Title: Mouse spleen after 9 Gy irradiation in an iron dextran overload model

Mice were loaded with iron by intravenous iron dextran (50 mg over two weeks) and then irradiated with 9 Gy of caesium-137 gamma rays, split into two doses three hours apart. Spleens were collected four days later and analysed by LC-MS. Iron dextran is taken up largely by splenic and hepatic macrophages, and doses of this size kill most lymphocytes.

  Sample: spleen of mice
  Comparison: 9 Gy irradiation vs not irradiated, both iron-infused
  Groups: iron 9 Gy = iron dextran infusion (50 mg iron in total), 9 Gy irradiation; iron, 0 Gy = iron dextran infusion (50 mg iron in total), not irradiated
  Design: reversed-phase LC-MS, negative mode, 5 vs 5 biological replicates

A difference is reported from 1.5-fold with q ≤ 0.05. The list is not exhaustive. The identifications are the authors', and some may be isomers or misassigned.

Of 85 compounds tested, 17 were higher and 15 lower in “iron 9 Gy” than in “iron, 0 Gy”.

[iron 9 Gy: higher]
Glucuronic acid: 2.7-fold, 5/5 agree; Uric acid: 2.7-fold, 5/5 agree; 2-Aminomuconic acid: 2.5-fold, 5/5 agree; Glucose: 2.2-fold, 5/5 agree; 2-Hydroxyglutaric acid: 2.2-fold, 5/5 agree; 3-Hydroxyisobutyric acid: 2.1-fold, 5/5 agree; N-Glycolylneuraminic acid: 2-fold, 5/5 agree; Mannitol or Sorbitol: 1.9-fold, 5/5 agree; Guanosine: 1.9-fold, 5/5 agree; Uracil: 1.8-fold, 5/5 agree; UMP: 1.7-fold, 5/5 agree; 5,6-Dihydrothymine: 1.7-fold, 5/5 agree; Ribose: 1.6-fold, 5/5 agree; Docosahexaenoic acid: 1.6-fold, 5/5 agree.
Docosapentaenoic acid: 1.5-fold, 5/5 agree; Glucosamine 1-phosphate: 1.5-fold, 5/5 agree; N-Acetylneuraminic acid: 1.5-fold, 5/5 agree.

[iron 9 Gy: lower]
ATP: 20-fold, 4/4 agree; ADP: 9.9-fold, 5/5 agree; Adenylosuccinic acid: 9.5-fold, 5/5 agree; Fructose 1,6-bisphosphate: 7.5-fold, 5/5 agree; 2-Phosphoglyceric acid or 3-Phosphoglyceric acid: 7.1-fold, 5/5 agree; IMP: 6.5-fold, 5/5 agree; Phosphoenolpyruvic acid: 3.2-fold, 5/5 agree; Phosphoethanolamine: 2.7-fold, 5/5 agree; Thymidine: 2.7-fold, 5/5 agree; Glyceraldehyde 3-phosphate or Dihydroxyacetone phosphate: 2.4-fold, 5/5 agree; Xanthine: 2.4-fold, 5/5 agree; Pyrophosphate: 2.3-fold, 5/5 agree; Quinolinic acid: 2.1-fold, 5/5 agree; Phosphate: 1.7-fold, 5/5 agree; dGMP: 1.6-fold, 5/5 agree.

Purine intermediates behave in opposite directions: adenylosuccinate, IMP, ADP and ATP are lower while guanosine and uric acid are higher. This fits reduced nucleotide synthesis together with increased purine breakdown. Glycolytic intermediates from fructose 1,6-bisphosphate to phosphoenolpyruvate are also depleted.